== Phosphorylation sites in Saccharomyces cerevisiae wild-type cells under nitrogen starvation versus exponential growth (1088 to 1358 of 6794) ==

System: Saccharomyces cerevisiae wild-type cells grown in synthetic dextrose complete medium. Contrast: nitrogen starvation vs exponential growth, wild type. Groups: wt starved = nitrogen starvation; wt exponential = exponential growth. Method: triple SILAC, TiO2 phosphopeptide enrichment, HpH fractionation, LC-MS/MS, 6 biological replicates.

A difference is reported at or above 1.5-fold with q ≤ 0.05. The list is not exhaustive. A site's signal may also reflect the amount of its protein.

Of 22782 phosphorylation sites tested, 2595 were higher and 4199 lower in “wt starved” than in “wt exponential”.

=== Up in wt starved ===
SUI3 S3 (Eukaryotic translation initiation factor 2 subunit beta) [P09064]: 3.3×, 6/6 agree; TRS120 S353 (Trafficking protein particle complex II-specific subunit 120) [Q04183]: 3.3×, 2/2 agree; BAP2 S3 (Leu/Val/Ile amino-acid permease) [P38084]: 3.3×, 6/6 agree; HSP30 T331 (30 kDa heat shock protein) [P25619]: 3.3×, 6/6 agree; SQS1 S649 (Protein SQS1) [P53866]: 3.3×, 2/2 agree; EFR3 S700 (Protein EFR3) [Q03653]: 3.2×, 6/6 agree; TIF3 S65 (Eukaryotic translation initiation factor 4B) [P34167]: 3.2×, 6/6 agree; NHA1 T456 (Na(+)/H(+) antiporter) [Q99271]: 3.2×, 6/6 agree; SNF7 S204 (Vacuolar-sorting protein SNF7) [P39929]: 3.2×, 6/6 agree; YPK9 S104 (Vacuolar cation-transporting ATPase YPK9) [Q12697]: 3.2×, 6/6 agree; TPM1 S45 and/or T47 (Tropomyosin-1) [P17536]: 3.2×, 3/3 agree; PPZ1 S246 (Serine/threonine-protein phosphatase PP-Z1) [P26570]: 3.2×, 4/4 agree; BPT1 S633 (Bile pigment transporter 1) [P14772]: 3.2×, 3/3 agree.
AVT1 S35 (Vacuolar amino acid transporter 1) [P47082]: 3.2×, 2/2 agree; RSC2 T243 (Chromatin structure-remodeling complex subunit RSC2) [Q06488]: 3.2×, 6/6 agree; TRK1 S307 (High-affinity potassium transport protein) [P12685]: 3.2×, 6/6 agree; OSH3 T352 (Oxysterol-binding protein homolog 3) [P38713]: 3.2×, 6/6 agree; YCK2 S13 (Casein kinase I homolog 2) [P23292]: 3.2×, 6/6 agree; HAL5 S95 (Serine/threonine-protein kinase HAL5) [P38970]: 3.2×, 6/6 agree; ARP3 S388 (Actin-related protein 3) [P47117]: 3.2×, 5/5 agree; MTC1 S75 (Maintenance of telomere capping protein 1) [P47018]: 3.2×, 6/6 agree; MET4 S306 (Transcriptional activator of sulfur metabolism MET4) [P32389]: 3.2×, 6/6 agree; PTK2 S57 (Serine/threonine-protein kinase PTK2/STK2) [P47116]: 3.2×, 6/6 agree; SAT4 S160 (Serine/threonine-protein kinase HAL4/SAT4) [P25333]: 3.2×, 4/4 agree; DNF3 S690 (Probable phospholipid-transporting ATPase DNF3) [Q12674]: 3.2×, 4/4 agree; PRS5 T127 (Ribose-phosphate pyrophosphokinase 5) [Q12265]: 3.2×, 6/6 agree.
KEL1 S691 (Kelch repeat-containing protein 1) [P38853]: 3.2×, 3/3 agree; YPR084W S137 (Uncharacterized protein YPR084W) [Q06821]: 3.2×, 4/4 agree; YLR257W S268 (Uncharacterized protein YLR257W) [Q06146]: 3.2×, 2/2 agree; SPG4 S60 (Stationary phase protein 4) [Q04438]: 3.2×, 3/3 agree; LCB4 S460 (Sphingoid long chain base kinase 4) [Q12246]: 3.2×, 2/2 agree; REI1 S106 (Cytoplasmic 60S subunit biogenesis factor REI1) [P38344]: 3.1×, 5/5 agree; NOP6 S45 (Nucleolar protein 6) [Q07623]: 3.1×, 6/6 agree; VTS1 S34 (RNA-binding protein VTS1) [Q08831]: 3.1×, 3/3 agree; SCD6 S165 (Protein SCD6) [P45978]: 3.1×, 6/6 agree; DUF1 T693 (DUB-associated factor 1) [Q99247]: 3.1×, 6/6 agree; YPL039W S210 (Uncharacterized protein YPL039W) [Q03080]: 3.1×, 2/2 agree; RTS3 S241 (Protein phosphatase type 2A regulatory subunit RTS3) [P53289]: 3.1×, 6/6 agree; SAK1 S36 (SNF1-activating kinase 1) [P38990]: 3.1×, 6/6 agree.
EIS1 T720 (Eisosome protein 1) [Q05050]: 3.1×, 6/6 agree; AKL1 S1057 (Serine/threonine-protein kinase AKL1) [P38080]: 3.1×, 5/5 agree; RTS3 S47 (Protein phosphatase type 2A regulatory subunit RTS3) [P53289]: 3.1×, 6/6 agree; WHI2 S355 (Growth regulation protein) [P12611]: 3.1×, 6/6 agree; HOS4 S784 (Protein HOS4) [P40480]: 3.1×, 6/6 agree; BIT2 S59 (Probable target of rapamycin complex 2 subunit BIT2) [P38346]: 3.1×, 6/6 agree; YDR239C S546 (Uncharacterized protein YDR239C) [Q03780]: 3.1×, 6/6 agree; ISW2 T1075 (ISWI chromatin-remodeling complex ATPase ISW2) [Q08773]: 3.1×, 3/3 agree; YLR257W S230 (Uncharacterized protein YLR257W) [Q06146]: 3.1×, 6/6 agree; DED1 S576 (ATP-dependent RNA helicase DED1) [P06634]: 3.1×, 6/6 agree; EFR3 S735 (Protein EFR3) [Q03653]: 3.1×, 6/6 agree; MKS1 S162 (Negative regulator of RAS-cAMP pathway) [P34072]: 3.1×, 2/2 agree; HIP1 T65 (Histidine permease) [P06775]: 3.1×, 2/2 agree.
RPH1 S412 (DNA damage-responsive transcriptional repressor RPH1) [P39956]: 3.1×, 6/6 agree; XBP1 S529 (Transcriptional repressor XBP1) [P40489]: 3.1×, 4/4 agree; ATG33 S129 (Autophagy-related protein 33) [Q06485]: 3.1×, 6/6 agree; MIG1 S295 (Regulatory protein MIG1) [P27705]: 3.1×, 4/4 agree; PEX18 S41 (Peroxisomal membrane protein PEX18) [P38855]: 3.1×, 2/2 agree; ARB1 Y346 (ABC transporter ATP-binding protein ARB1) [P40024]: 3×, 5/5 agree; ATG3 S111 (Autophagy-related protein 3) [P40344]: 3×, 5/5 agree; ZRG8 S741 (Zinc-regulated protein 8) [P40021]: 3×, 2/2 agree; SFL1 S556 (Flocculation suppression protein) [P20134]: 3×, 6/6 agree; GPT2 S720 (Glycerol-3-phosphate O-acyltransferase 2) [P36148]: 3×, 3/3 agree; ITC1 T1260 (Imitation switch two complex protein 1) [P53125]: 3×, 6/6 agree; MNR2 S632 (Manganese resistance protein MNR2) [P35724]: 3×, 6/6 agree; GCD2 T21 (Translation initiation factor eIF2B subunit delta) [P12754]: 3×, 6/6 agree.
SSK1 S193 (Osmolarity two-component system protein SSK1) [Q07084]: 3×, 6/6 agree; MDG1 S287 (Signal transduction protein MDG1) [P53885]: 3×, 6/6 agree; LRG1 S15 (Rho-GTPase-activating protein LRG1) [P35688]: 3×, 6/6 agree; TIF4631 S525 (Eukaryotic initiation factor 4F subunit p150) [P39935]: 3×, 2/2 agree; VID30 S920 (GID complex subunit 1) [P53076]: 3×, 5/5 agree; PPZ1 S194 (Serine/threonine-protein phosphatase PP-Z1) [P26570]: 3×, 6/6 agree; TIF5 T187 (Eukaryotic translation initiation factor 5) [P38431]: 3×, 6/6 agree; PXL1 S53 (Paxillin-like protein 1) [P36166]: 3×, 6/6 agree; BUL1 T107 (Ubiquitin ligase-binding protein BUL1) [P48524]: 3×, 6/6 agree; NNF2 S525 (Protein NNF2) [P53253]: 3×, 2/2 agree; DAL81 T817 (Transcriptional activator protein DAL81) [P21657]: 3×, 6/6 agree; EHT1 S405 (Medium-chain fatty acid ethyl ester synthase/esterase 2) [P38295]: 3×, 6/6 agree; MET12 S120 (Methylenetetrahydrofolate reductase 1) [P46151]: 3×, 3/3 agree.
CIN5 S99 (AP-1-like transcription factor YAP4) [P40917]: 3×, 6/6 agree; BUL1 T878 (Ubiquitin ligase-binding protein BUL1) [P48524]: 3×, 4/4 agree; ISW2 T1079 (ISWI chromatin-remodeling complex ATPase ISW2) [Q08773]: 3×, 6/6 agree; YEL043W S725 (Uncharacterized protein YEL043W) [P32618]: 3×, 3/3 agree; VNX1 S108 (Low affinity vacuolar monovalent cation/H(+) antiporter) [P42839]: 3×, 2/2 agree; YMR196W T1013 (Uncharacterized protein YMR196W) [Q04336]: 3×, 6/6 agree; YLR419W S554 (Putative ATP-dependent RNA helicase YLR419W) [Q06698]: 3×, 2/2 agree; WHI2 S134 (Growth regulation protein) [P12611]: 3×, 6/6 agree; GIS1 S421 (Transcriptional activator/repressor GIS1) [Q03833]: 3×, 3/3 agree; YPL150W S441 (Putative serine/threonine-protein kinase YPL150W) [Q12152]: 3×, 6/6 agree; ORM1 S29 (Protein ORM1) [P53224]: 3×, 6/6 agree; LDB19 S629 (Protein LDB19) [Q12502]: 3×, 2/2 agree; TAT2 S12 (Tryptophan permease) [P38967]: 3×, 4/4 agree.
YPK9 S97 (Vacuolar cation-transporting ATPase YPK9) [Q12697]: 3×, 2/2 agree; SEF1 S1032 (Putative transcription factor SEF1) [P34228]: 3×, 5/5 agree; YBR287W S232 (Uncharacterized transporter YBR287W) [P38355]: 3×, 2/2 agree; EAP1 T391 (Protein EAP1) [P36041]: 2.9×, 6/6 agree; PSR1 S66 (Phosphatase PSR1) [Q07800]: 2.9×, 3/3 agree; AZF1 T111 (Transcription factor AZF1) [P41696]: 2.9×, 6/6 agree; KSP1 S973 (Serine/threonine-protein kinase KSP1) [P38691]: 2.9×, 6/6 agree; SDA1 T643 (Protein SDA1) [P53313]: 2.9×, 4/4 agree; NPR1 S41 (Nitrogen permease reactivator protein) [P22211]: 2.9×, 5/5 agree; BOI1 T672 (BEM1-interacting protein 1) [P38041]: 2.9×, 3/3 agree; RPL29 T8 (Large ribosomal subunit protein eL29) [P05747]: 2.9×, 2/2 agree; NOC2 S677 (Nucleolar complex protein 2) [P39744]: 2.9×, 6/6 agree; FMP27 S2620 (Protein FMP27, mitochondrial) [Q06179]: 2.9×, 6/6 agree.
RSC2 S245 (Chromatin structure-remodeling complex subunit RSC2) [Q06488]: 2.9×, 6/6 agree; BUL1 S70 (Ubiquitin ligase-binding protein BUL1) [P48524]: 2.9×, 6/6 agree; ARP8 T237 (Actin-like protein ARP8) [Q12386]: 2.9×, 6/6 agree; TRS65 S390 (Trafficking protein particle complex II-specific subunit 65) [P32893]: 2.9×, 2/2 agree; NPR1 S20 (Nitrogen permease reactivator protein) [P22211]: 2.9×, 2/2 agree; PRM4 S5 (Pheromone-regulated membrane protein 4) [Q12498]: 2.9×, 5/5 agree; NOT3 S104 (General negative regulator of transcription subunit 3) [P06102]: 2.9×, 6/6 agree; XBP1 S146 (Transcriptional repressor XBP1) [P40489]: 2.9×, 6/6 agree; YNL095C S363 (Uncharacterized transporter YNL095C) [P53932]: 2.9×, 5/5 agree; SND1 T740 (SRP-independent targeting protein 1) [Q04007]: 2.9×, 6/6 agree; ROD1 S637 (Protein ROD1) [Q02805]: 2.9×, 3/3 agree; UBC1 S153 (Ubiquitin-conjugating enzyme E2 1) [P21734]: 2.9×, 4/5 agree; CYR1 T617 (Adenylate cyclase) [P08678]: 2.9×, 6/6 agree.
ATG13 S573 (Autophagy-related protein 13) [Q06628]: 2.9×, 6/6 agree; CMS1 Y178 (Protein CMS1) [Q07897]: 2.9×, 4/4 agree; MDG1 S297 (Signal transduction protein MDG1) [P53885]: 2.9×, 6/6 agree; SIS2 T189 (Phosphopantothenoylcysteine decarboxylase subunit SIS2) [P36024]: 2.9×, 6/6 agree; AVT3 S45 (Vacuolar amino acid transporter 3) [P36062]: 2.9×, 4/4 agree; OAF1 S982 (Oleate-activated transcription factor 1) [P39720]: 2.9×, 6/6 agree; YLR257W S96 (Uncharacterized protein YLR257W) [Q06146]: 2.9×, 4/4 agree; YJL055W S107 (LOG family protein YJL055W) [P47044]: 2.9×, 6/6 agree; ZDS2 S58 (Protein ZDS2) [P54786]: 2.9×, 5/5 agree; BCK1 S344 (Serine/threonine-protein kinase BCK1/SLK1/SSP31) [Q01389]: 2.9×, 6/6 agree; HOB2 T1721 and/or S1724 and/or S1727 (Protein YPR117W) [Q06116]: 2.9×, 3/3 agree; PRS5 T120 (Ribose-phosphate pyrophosphokinase 5) [Q12265]: 2.9×, 6/6 agree; TPM1 S105 (Tropomyosin-1) [P17536]: 2.9×, 5/5 agree.
RSC2 S678 (Chromatin structure-remodeling complex subunit RSC2) [Q06488]: 2.9×, 6/6 agree; BUL2 T182 (Ubiquitin ligase-binding protein BUL2) [Q03758]: 2.8×, 4/4 agree; ATG9 S131 (Autophagy-related protein 9) [Q12142]: 2.8×, 6/6 agree; GCS1 S141 (ADP-ribosylation factor GTPase-activating protein GCS1) [P35197]: 2.8×, 2/2 agree; STB3 T175 (Protein STB3) [Q12427]: 2.8×, 6/6 agree; SWC3 S13 (SWR1-complex protein 3) [P31376]: 2.8×, 6/6 agree.

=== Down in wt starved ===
PFK26 S652 (6-phosphofructo-2-kinase 1) [P40433]: 4×, 6/6 agree; DLT1 S242 (Defect at low temperature protein 1) [Q04216]: 4×, 6/6 agree; MSS11 S538 (Transcription activator MSS11) [Q03825]: 4×, 5/5 agree; NAM8 S275 (Protein NAM8) [Q00539]: 4×, 4/4 agree; VAN1 S42 (Mannan polymerase I complex VAN1 subunit) [P23642]: 4×, 2/2 agree; SFP1 S132 (Transcription factor SFP1) [P32432]: 4×, 4/4 agree; AMD1 S151 (AMP deaminase) [P15274]: 4×, 3/3 agree; IRA1 S497 (Inhibitory regulator protein IRA1) [P18963]: 4×, 3/3 agree; SSK1 S115 (Osmolarity two-component system protein SSK1) [Q07084]: 4×, 4/4 agree; VPS27 T509 (Vacuolar protein sorting-associated protein 27) [P40343]: 4×, 4/4 agree; SAK1 S681 (SNF1-activating kinase 1) [P38990]: 4×, 2/2 agree; NPR2 S364 (Nitrogen permease regulator 2) [P39923]: 4×, 6/6 agree; KSP1 S901 (Serine/threonine-protein kinase KSP1) [P38691]: 4×, 6/6 agree; MYO1 S1359 (Myosin-1) [P08964]: 3.9×, 3/3 agree; SIP1 S599 (SNF1 protein kinase subunit beta-1) [P32578]: 3.9×, 5/5 agree; NEW1 S114 ([NU+] prion formation protein 1) [Q08972]: 3.9×, 4/4 agree; AFT1 S578 (Iron-regulated transcriptional activator AFT1) [P22149]: 3.9×, 2/2 agree; SAK1 S670 (SNF1-activating kinase 1) [P38990]: 3.9×, 3/3 agree; PDA1 T397 (Pyruvate dehydrogenase E1 component subunit alpha, mitochondrial) [P16387]: 3.9×, 5/5 agree; EXO1 S587 (Exodeoxyribonuclease 1) [P39875]: 3.9×, 4/4 agree; MLF3 T244 (Protein MLF3) [P32047]: 3.9×, 6/6 agree; HRK1 S37 (Serine/threonine-protein kinase HRK1) [Q08732]: 3.9×, 6/6 agree; SWI4 S840 (Regulatory protein SWI4) [P25302]: 3.9×, 4/4 agree; DEF1 S235 (RNA polymerase II degradation factor 1) [P35732]: 3.9×, 4/4 agree; ECM30 T1069 (Protein ECM30) [Q06673]: 3.9×, 6/6 agree; TDA1 T538 (Serine/threonine-protein kinase TDA1) [Q03533]: 3.9×, 5/5 agree; IZH3 S147 (ADIPOR-like receptor IZH3) [Q07959]: 3.9×, 2/2 agree; MMR1 T93 (Mitochondrial MYO2 receptor-related protein 1) [Q06324]: 3.9×, 5/5 agree; HER1 S155 (HMG2-induced ER-remodeling protein 1) [Q12276]: 3.9×, 3/3 agree.
HST3 T383 (NAD-dependent histone deacetylase HST3) [P53687]: 3.9×, 3/3 agree; KCC4 T390 (Probable serine/threonine-protein kinase KCC4) [P25389]: 3.9×, 2/2 agree; GYP5 S819 (GTPase-activating protein GYP5) [Q12344]: 3.9×, 6/6 agree; KIN2 S641 (Serine/threonine-protein kinase KIN2) [P13186]: 3.9×, 6/6 agree; CDC9 S123 (DNA ligase 1) [P04819]: 3.9×, 4/4 agree; NOT3 T378 (General negative regulator of transcription subunit 3) [P06102]: 3.9×, 2/2 agree; PSP1 S8 (Protein PSP1) [P50896]: 3.9×, 3/3 agree; DSE3 S371 (Protein DSE3) [Q08729]: 3.9×, 6/6 agree; ATC1 T21 (Protein ATC1/LIC4) [Q04005]: 3.9×, 3/3 agree; BCK1 S1128 (Serine/threonine-protein kinase BCK1/SLK1/SSP31) [Q01389]: 3.9×, 5/6 agree; YOR1 S18 (Oligomycin resistance ATP-dependent permease YOR1) [P53049]: 3.9×, 5/6 agree; PKC1 T626 (Protein kinase C-like 1) [P24583]: 3.9×, 4/4 agree; AIM20 T72 (Altered inheritance of mitochondria protein 20) [P40451]: 3.9×, 3/3 agree; BDF1 S612 (Bromodomain-containing factor 1) [P35817]: 3.9×, 6/6 agree; SIP1 S626 (SNF1 protein kinase subunit beta-1) [P32578]: 3.9×, 4/4 agree; STP3 S111 (Zinc finger protein STP3) [Q05937]: 3.9×, 6/6 agree; HCM1 S387 (Forkhead transcription factor HCM1) [P25364]: 3.9×, 6/6 agree; MNR2 S371 (Manganese resistance protein MNR2) [P35724]: 3.9×, 4/4 agree; CSI2 S225 (Chitin synthase 3 complex protein CSI2) [Q08054]: 3.9×, 3/3 agree; TRK1 T162 (High-affinity potassium transport protein) [P12685]: 3.8×, 5/6 agree; TPO4 S44 (Polyamine transporter 4) [Q12256]: 3.8×, 6/6 agree; STE5 S69 (Protein STE5) [P32917]: 3.8×, 2/2 agree; YPK1 T57 (Serine/threonine-protein kinase YPK1) [P12688]: 3.8×, 6/6 agree; PRS5 S183 (Ribose-phosphate pyrophosphokinase 5) [Q12265]: 3.8×, 6/6 agree; ASK10 S635 (Activator of SKN7 protein 10) [P48361]: 3.8×, 2/2 agree; RTC1 S39 (Restriction of telomere capping protein 1) [Q08281]: 3.8×, 5/5 agree; ATG13 S484 (Autophagy-related protein 13) [Q06628]: 3.8×, 5/5 agree; RFX1 T199 (RFX-like DNA-binding protein RFX1) [P48743]: 3.8×, 3/3 agree; NOP16 S176 (Nucleolar protein 16) [P40007]: 3.8×, 2/2 agree.
ROM2 S302 (RHO1 GDP-GTP exchange protein 2) [P51862]: 3.8×, 2/2 agree; NRP1 T632 (Putative RNA-binding protein involved in heterochromatin assembly) [P32770]: 3.8×, 6/6 agree; SKY1 S3 (Serine/threonine-protein kinase SKY1) [Q03656]: 3.8×, 6/6 agree; MDR1 T875 (GTPase-activating protein GYP2) [P53258]: 3.8×, 5/5 agree; MLF3 S411 (Protein MLF3) [P32047]: 3.8×, 2/2 agree; HOS4 S133 (Protein HOS4) [P40480]: 3.8×, 5/6 agree; SPT21 S165 (Protein SPT21) [P35209]: 3.8×, 6/6 agree; SML1 S21 (Ribonucleotide reductase inhibitor protein SML1) [Q04964]: 3.8×, 2/2 agree; NUP159 S710 (Nucleoporin NUP159) [P40477]: 3.8×, 5/5 agree; DOT6 S491 (Transcriptional regulatory protein DOT6) [P40059]: 3.8×, 6/6 agree; GIP3 S1176 (GLC7-interacting protein 3) [Q03016]: 3.8×, 6/6 agree; RAD53 S350 (Serine/threonine-protein kinase RAD53) [P22216]: 3.8×, 6/6 agree; MSB1 S938 (Morphogenesis-related protein MSB1) [P21339]: 3.8×, 6/6 agree; FAR1 S98 (Cyclin-dependent kinase inhibitor FAR1) [P21268]: 3.8×, 4/4 agree; FAB1 S109 (1-phosphatidylinositol 3-phosphate 5-kinase FAB1) [P34756]: 3.8×, 4/4 agree; MRC1 S164 (Mediator of replication checkpoint protein 1) [P25588]: 3.8×, 4/4 agree; YCF1 S908 (Metal resistance protein YCF1) [P39109]: 3.8×, 6/6 agree; BOI1 S564 (BEM1-interacting protein 1) [P38041]: 3.8×, 6/6 agree; DSE3 S145 (Protein DSE3) [Q08729]: 3.8×, 5/5 agree; POP1 S527 (Ribonucleases P/MRP protein subunit POP1) [P41812]: 3.8×, 2/2 agree; DCP2 T710 (m7GpppN-mRNA hydrolase) [P53550]: 3.8×, 4/4 agree; IDS2 S147 (IME2-dependent-signaling protein) [P46958]: 3.8×, 5/5 agree; ALR1 S649 (Magnesium transporter ALR1) [Q08269]: 3.8×, 3/3 agree; MSA1 T84 (G1-specific transcription factors activator MSA1) [Q08471]: 3.8×, 6/6 agree; PLM2 T340 (Protein PLM2) [Q04383]: 3.8×, 5/5 agree; VTC3 S577 (Vacuolar transporter chaperone 3 complex subunit 3) [Q02725]: 3.8×, 3/3 agree; PBS2 S17 (MAP kinase kinase PBS2) [P08018]: 3.8×, 6/6 agree; LDB19 S124 (Protein LDB19) [Q12502]: 3.8×, 5/6 agree; ZAP1 S858 (Zinc-responsive transcriptional regulator ZAP1) [P47043]: 3.8×, 6/6 agree.
DDC1 T444 (DNA damage checkpoint protein 1) [Q08949]: 3.7×, 2/2 agree; PEF1 T48 (Peflin) [P53238]: 3.7×, 6/6 agree; SAT4 S360 (Serine/threonine-protein kinase HAL4/SAT4) [P25333]: 3.7×, 3/3 agree; ENV10 T172 (SRP-independent targeting protein 2) [Q99382]: 3.7×, 2/2 agree; DNF1 T58 (Phospholipid-transporting ATPase DNF1) [P32660]: 3.7×, 6/6 agree; HAP1 S134 (Heme-responsive zinc finger transcription factor HAP1) [P0CE41]: 3.7×, 6/6 agree; CAF120 S552 (CCR4-NOT transcriptional complex subunit CAF120) [P53836]: 3.7×, 6/6 agree; ELF1 S117 (Transcription elongation factor 1) [P36053]: 3.7×, 6/6 agree; NRG2 S96 (Probable transcriptional regulator NRG2) [P38082]: 3.7×, 2/2 agree; TAH11 S479 (Cell division cycle protein CDT1) [P47112]: 3.7×, 3/3 agree; NGR1 S524 (Negative growth regulatory protein NGR1) [P32831]: 3.7×, 6/6 agree; TPO1 T54 (Polyamine transporter 1) [Q07824]: 3.7×, 3/3 agree; SIP1 S629 (SNF1 protein kinase subunit beta-1) [P32578]: 3.7×, 5/5 agree; VIR1 T837 (Protein virilizer) [P53185]: 3.7×, 6/6 agree; ASM4 S66 (Nucleoporin ASM4) [Q05166]: 3.7×, 2/2 agree; EAP1 S339 (Protein EAP1) [P36041]: 3.7×, 6/6 agree; STU1 S584 (Protein STU1) [P38198]: 3.7×, 2/2 agree; KSP1 S908 (Serine/threonine-protein kinase KSP1) [P38691]: 3.7×, 6/6 agree; TYW1 S439 (S-adenosyl-L-methionine-dependent tRNA 4-demethylwyosine synthase) [Q08960]: 3.7×, 4/4 agree; TPO2 T43 (Polyamine transporter 2) [P53283]: 3.7×, 3/3 agree; MSA2 T5 (Putative transcriptional activator MSA2) [P36157]: 3.7×, 6/6 agree; BDF2 S593 (Bromodomain-containing factor 2) [Q07442]: 3.7×, 6/6 agree; SLD3 S514 (DNA replication regulator SLD3) [P53135]: 3.7×, 2/2 agree; SPO12 T120 (Sporulation-specific protein 12) [P17123]: 3.7×, 2/2 agree; EFT1 S579 (Elongation factor 2) [P32324]: 3.7×, 6/6 agree; NGL2 T339 (RNA exonuclease NGL2) [Q03264]: 3.7×, 3/3 agree; YHB1 T6 (Flavohemoprotein) [P39676]: 3.7×, 2/2 agree; SIP1 T617 (SNF1 protein kinase subunit beta-1) [P32578]: 3.7×, 2/2 agree; VTC3 S190 (Vacuolar transporter chaperone 3 complex subunit 3) [Q02725]: 3.7×, 5/5 agree.
TRK1 T167 (High-affinity potassium transport protein) [P12685]: 3.7×, 6/6 agree; NPR1 T155 (Nitrogen permease reactivator protein) [P22211]: 3.7×, 5/5 agree; PIN4 S653 (RNA-binding protein PIN4) [P34217]: 3.7×, 6/6 agree; RRM3 S125 (ATP-dependent DNA helicase RRM3) [P38766]: 3.7×, 6/6 agree; TPO3 T105 (Polyamine transporter 3) [Q06451]: 3.7×, 6/6 agree; SFP1 S84 (Transcription factor SFP1) [P32432]: 3.7×, 2/2 agree; PHD1 T23 (Putative transcription factor PHD1) [P36093]: 3.7×, 3/3 agree; JIP4 S577 (Uncharacterized protein JIP4) [Q03361]: 3.7×, 6/6 agree; BUL2 T22 (Ubiquitin ligase-binding protein BUL2) [Q03758]: 3.7×, 5/5 agree; YPR003C S14 (Putative sulfate transporter YPR003C) [P53394]: 3.7×, 5/5 agree; YNL058C S276 (Vacuolar membrane protein YNL058C) [P53947]: 3.7×, 6/6 agree; HSF1 S608 (Heat shock transcription factor) [P10961]: 3.7×, 4/4 agree; AGE2 S180 (ADP-ribosylation factor GTPase-activating protein effector protein 2) [P40529]: 3.7×, 6/6 agree; STU1 S1077 (Protein STU1) [P38198]: 3.7×, 2/2 agree; MSA1 S122 (G1-specific transcription factors activator MSA1) [Q08471]: 3.7×, 3/3 agree; PUF6 S35 (Pumilio homology domain family member 6) [Q04373]: 3.7×, 6/6 agree; RPG1 T935 (Eukaryotic translation initiation factor 3 subunit A) [P38249]: 3.6×, 6/6 agree; DSK2 T100 (Ubiquitin domain-containing protein DSK2) [P48510]: 3.6×, 3/3 agree; YOX1 S340 (Homeobox protein YOX1) [P34161]: 3.6×, 6/6 agree.